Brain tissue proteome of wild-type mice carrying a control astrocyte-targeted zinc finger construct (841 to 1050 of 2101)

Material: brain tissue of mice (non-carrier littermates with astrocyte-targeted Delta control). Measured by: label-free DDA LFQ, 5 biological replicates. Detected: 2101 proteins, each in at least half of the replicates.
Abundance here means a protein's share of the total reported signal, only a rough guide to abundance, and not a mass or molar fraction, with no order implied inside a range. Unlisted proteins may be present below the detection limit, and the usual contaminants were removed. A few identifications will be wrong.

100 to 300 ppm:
gene	name
Ablim1	Actin-binding LIM protein 1
Acaa2	3-ketoacyl-CoA thiolase, mitochondrial
Acadl	Long-chain specific acyl-CoA dehydrogenase, mitochondrial
Acin1	Apoptotic chromatin condensation inducer in the nucleus
Acly	ATP-citrate synthase
Actr3b	Actin-related protein 3B
Adissp	Adipose-secreted signaling protein
Afg3l2	Mitochondrial inner membrane m-AAA protease component AFG3L2
Agap2	Arf-GAP with GTPase, ANK repeat and PH domain-containing protein 2
Ahsa1	Activator of 90 kDa heat shock protein ATPase homolog 1
Aip	AH receptor-interacting protein
Alcam	CD166 antigen
Alyref	THO complex subunit 4
Ankrd63	Ankyrin repeat domain-containing protein 63
Apoo	MICOS complex subunit Mic26
Arcn1	Coatomer subunit delta
Arpc5l	Actin-related protein 2/3 complex subunit 5-like protein
Asrgl1	Isoaspartyl peptidase/L-asparaginase
Ass1	Argininosuccinate synthase
Atad1	Outer mitochondrial transmembrane helix translocase
Cacna2d1	Voltage-dependent calcium channel subunit alpha-2/delta-1
Cadm4	Cell adhesion molecule 4
Calb2	Calretinin
Camk2d	Calcium/calmodulin-dependent protein kinase type II subunit delta
Cand1	Cullin-associated NEDD8-dissociated protein 1
Cask	Peripheral plasma membrane protein CASK
Cct4	T-complex protein 1 subunit delta
Cenpv	Centromere protein V
Cep170b	Centrosomal protein of 170 kDa protein B
Chl1	Neural cell adhesion molecule L1-like protein
Chmp1a	Charged multivesicular body protein 1a
Chordc1	Cysteine and histidine-rich domain-containing protein 1
Cops4	COP9 signalosome complex subunit 4
Cops7a	COP9 signalosome complex subunit 7a
Coq9	Ubiquinone biosynthesis protein COQ9, mitochondrial
Coro7	Coronin-7
Cpsf6	Cleavage and polyadenylation specificity factor subunit 6
Crocc	Rootletin
Csnk2b	Casein kinase II subunit beta
Cstb	Cystatin-B
Ctbp1	C-terminal-binding protein 1
Ctnna2	Catenin alpha-2
Cttnbp2	Cortactin-binding protein 2
Cyfip2	Cytoplasmic FMR1-interacting protein 2
Cyld	Ubiquitin carboxyl-terminal hydrolase CYLD
Dctn3	Dynactin subunit 3
Ddc	Aromatic-L-amino-acid decarboxylase
Dlgap4	Disks large-associated protein 4
Dmtn	Dematin
Dmxl2	DmX-like protein 2
Dnajc6	Auxilin
Dnm1l	Dynamin-1-like protein
Dpp6	A-type potassium channel modulatory protein DPP6
Dst	Dystonin
Dtd1	D-aminoacyl-tRNA deacylase 1
Dusp3	Dual specificity protein phosphatase 3
Dync1i2	Cytoplasmic dynein 1 intermediate chain 2
Dync1li2	Cytoplasmic dynein 1 light intermediate chain 2
Ehd3	EH domain-containing protein 3
Eif3a	Eukaryotic translation initiation factor 3 subunit A
Eif3h	Eukaryotic translation initiation factor 3 subunit H
Eif4b	Eukaryotic translation initiation factor 4B
Etfdh	Electron transfer flavoprotein-ubiquinone oxidoreductase, mitochondrial
Evl	Ena/VASP-like protein
Exoc8	Exocyst complex component 8
Fahd2a	Oxaloacetate tautomerase Fahd2a, mitochondrial
Fam162a	Protein FAM162A
Fasn	Fatty acid synthase
Fis1	Mitochondrial fission 1 protein
Fkbp3	Peptidyl-prolyl cis-trans isomerase FKBP3
Fus	RNA-binding protein FUS
Gabarapl1	Gamma-aminobutyric acid receptor-associated protein-like 1
Gad1	Glutamate decarboxylase 1
Gnal	Guanine nucleotide-binding protein G(olf) subunit alpha
Gspt1	Eukaryotic peptide chain release factor GTP-binding subunit ERF3A
Hapln1	Hyaluronan and proteoglycan link protein 1
Hddc3	Guanosine-3',5'-bis(diphosphate) 3'-pyrophosphohydrolase MESH1
Hdgfl2	Hepatoma-derived growth factor-related protein 2
Hibadh	3-hydroxyisobutyrate dehydrogenase, mitochondrial
Hist1h2af/H2ac25/H2ac12/…	Histone H2A type 1-F
Hprt1	Hypoxanthine-guanine phosphoribosyltransferase
Idh2	Isocitrate dehydrogenase [NADP], mitochondrial
Impact	Protein IMPACT
Isoc2a	Isochorismatase domain-containing protein 2A
Isyna1	Inositol-3-phosphate synthase 1
Itpa	Inosine triphosphate pyrophosphatase
Itsn1	Intersectin-1
Ivd	Isovaleryl-CoA dehydrogenase, mitochondrial
Kbtbd11	Kelch repeat and BTB domain-containing protein 11
Kcnab2	Voltage-gated potassium channel subunit beta-2
Khdrbs1	KH domain-containing, RNA-binding, signal transduction-associated protein 1
Kif2a	Kinesin-like protein KIF2A
Kif5b	Kinesin-1 heavy chain
Kpnb1	Importin subunit beta-1
Letm1	Mitochondrial proton/calcium exchanger protein
Lgi1	Leucine-rich glioma-inactivated protein 1
Lin7c	Protein lin-7 homolog C
Luzp1	Leucine zipper protein 1
Ly6h	Lymphocyte antigen 6H
Lzts3	Leucine zipper putative tumor suppressor 3
Map1lc3b	Microtubule-associated protein 1 light chain 3 beta
Map7d2	MAP7 domain-containing protein 2
Mgst3	Glutathione S-transferase 3, mitochondrial
Mix23	Protein MIX23
Mpp1	55 kDa erythrocyte membrane protein
Mpp2	MAGUK p55 subfamily member 2
Mtcl3	Microtubule cross-linking factor 3
Mtpn	Myotrophin
Myh9	Myosin-9
Napa	Alpha-soluble NSF attachment protein
Naxe	NAD(P)H-hydrate epimerase
Ncam2	Neural cell adhesion molecule 2
Nckap1	Nck-associated protein 1
Ndrg3	Protein NDRG3
Ndufa2	NADH dehydrogenase [ubiquinone] 1 alpha subcomplex subunit 2
Ndufb11	NADH dehydrogenase [ubiquinone] 1 beta subcomplex subunit 11, mitochondrial
Ndufb3	NADH dehydrogenase [ubiquinone] 1 beta subcomplex subunit 3
Ndufb4	NADH dehydrogenase [ubiquinone] 1 beta subcomplex subunit 4
Ndufv2	NADH dehydrogenase [ubiquinone] flavoprotein 2, mitochondrial
Necab2	N-terminal EF-hand calcium-binding protein 2
Nexn	Nexilin
Npepps	Puromycin-sensitive aminopeptidase
Nudt11/Nudt10	Diphosphoinositol polyphosphate phosphohydrolase 3-beta
Nudt3	Diphosphoinositol polyphosphate phosphohydrolase 1
Numbl	Numb-like protein
Pc	Pyruvate carboxylase, mitochondrial
Pccb	Propionyl-CoA carboxylase beta chain, mitochondrial
Pcyt2	Ethanolamine-phosphate cytidylyltransferase
Pdap1	28 kDa heat- and acid-stable phosphoprotein
Pde10a	cAMP and cAMP-inhibited cGMP 3',5'-cyclic phosphodiesterase 10A
Pde1a	Dual specificity calcium/calmodulin-dependent 3',5'-cyclic nucleotide phosphodiesterase 1A
Pgp	Glycerol-3-phosphate phosphatase
Pgrmc1	Membrane-associated progesterone receptor component 1
Pip4k2a	Phosphatidylinositol 5-phosphate 4-kinase type-2 alpha
Pip5k1c	Phosphatidylinositol 4-phosphate 5-kinase type-1 gamma
Ppm1a	Protein phosphatase 1A
Ppme1	Protein phosphatase methylesterase 1
Ppp1ca	Serine/threonine-protein phosphatase PP1-alpha catalytic subunit
Ppp1cc	Serine/threonine-protein phosphatase PP1-gamma catalytic subunit
Ppp3cb	Serine/threonine-protein phosphatase 2B catalytic subunit beta isoform
Ppp5c	Serine/threonine-protein phosphatase 5
Prkacb	cAMP-dependent protein kinase catalytic subunit beta
Prkce	Protein kinase C epsilon type
Psma2	Proteasome subunit alpha type-2
Psmb1	Proteasome subunit beta type-1
Psmc2	26S proteasome regulatory subunit 7
Psmc6	26S proteasome regulatory subunit 10B
Psmd11	26S proteasome non-ATPase regulatory subunit 11
Psmd2	26S proteasome non-ATPase regulatory subunit 2
Psmd4	26S proteasome non-ATPase regulatory subunit 4
Ptgds	Prostaglandin-H2 D-isomerase
Pygb	Glycogen phosphorylase, brain form
Rab11b/Rab11a	Ras-related protein Rab-11B
Rab3c	Ras-related protein Rab-3C
Rabep1	Rab GTPase-binding effector protein 1
Rap1a	Ras-related protein Rap-1A
Rbbp4	Histone-binding protein RBBP4
Rbm14	RNA-binding protein 14
Rcn1	Reticulocalbin-1
Rexo2	Oligoribonuclease, mitochondrial
Rnh1	Ribonuclease inhibitor
Rnpep	Aminopeptidase B
Rock2	Rho-associated protein kinase 2
Rpl10/Rpl10l	Large ribosomal subunit protein uL16
Rps11	Small ribosomal subunit protein uS17
Rps13	Small ribosomal subunit protein uS15
Rps26	Small ribosomal subunit protein eS26
Rps27	Small ribosomal subunit protein eS27
Rpsa	Small ribosomal subunit protein uS2
Ruvbl1	RuvB-like 1
S100a13	Protein S100-A13
Scrn3	Secernin-3
Setd7	Histone-lysine N-methyltransferase SETD7
Sfxn3	Sideroflexin-3
Sh3bgrl2	SH3 domain-binding glutamic acid-rich-like protein 2
Sh3kbp1	SH3 domain-containing kinase-binding protein 1
Slc25a12	Electrogenic aspartate/glutamate antiporter SLC25A12, mitochondrial
Slc6a11	Sodium- and chloride-dependent GABA transporter 3
Sltm	SAFB-like transcription modulator
Srsf2	Serine/arginine-rich splicing factor 2
Srsf6	Serine/arginine-rich splicing factor 6
Stam	Signal transducing adapter molecule 1
Sv2b	Synaptic vesicle glycoprotein 2B
Syn3	Synapsin-3
Synpo	Synaptopodin
Taok1	Serine/threonine-protein kinase TAO1
Tbca	Tubulin-specific chaperone A
Tcea1	Transcription elongation factor A protein 1
Tceal5	Transcription elongation factor A protein-like 5
Tfam	Transcription factor A, mitochondrial
Tjp2	Tight junction protein 2
Tln2	Talin-2
Tmod1	Tropomodulin-1
Tomm34	Mitochondrial import receptor subunit TOM34
Tpd52l2	Tumor protein D54
Trim28	Transcription intermediary factor 1-beta
Tsfm	Elongation factor Ts, mitochondrial
Tspan2	Tetraspanin-2
Twf2	Twinfilin-2
Ube2o	(E3-independent) E2 ubiquitin-conjugating enzyme UBE2O
Uqcr10	Cytochrome b-c1 complex subunit 9
Uqcrb	Cytochrome b-c1 complex subunit 7
Vapa	Vesicle-associated membrane protein-associated protein A
Vbp1	Prefoldin subunit 3
Vcpip1	Deubiquitinating protein VCPIP1
Vps35	Vacuolar protein sorting-associated protein 35
Wdr7	WD repeat-containing protein 7
Wdr77	Methylosome protein WDR77
Xpnpep1	Xaa-Pro aminopeptidase 1
Ybx1	Y-box-binding protein 1